== Pseudomonas putida cfa – Cyclopropane-fatty-acyl-phospholipid synthase ==

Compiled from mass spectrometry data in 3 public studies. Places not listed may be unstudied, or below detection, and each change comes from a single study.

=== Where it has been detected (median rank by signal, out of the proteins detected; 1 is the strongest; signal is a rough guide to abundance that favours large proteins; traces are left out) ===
• cultured cells  no. 1900 of 2700 (2 studies, 1200 to 2600)

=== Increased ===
• cells of engineered Pseudomonas putida KT2440 strains; evolved strain LSM1 vs parental strain JE3692, both in glucose minimal medium: 1.7× (n=4)
• rhamnolipid-producing Pseudomonas putida JAG1 (KT2440 derivative) cells grown in M9 mineral medium; acetate vs glucose as sole carbon source: 14× (n=5)

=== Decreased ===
• cells of engineered Pseudomonas putida KT2440 strains; evolved strain LSM1 vs parental strain JE3692, both in high sugar mixture medium: 11× (n=4)
• cells of engineered Pseudomonas putida KT2440 strains; high sugar mixture vs glucose minimal medium, evolved strain LSM1: 24× (n=4)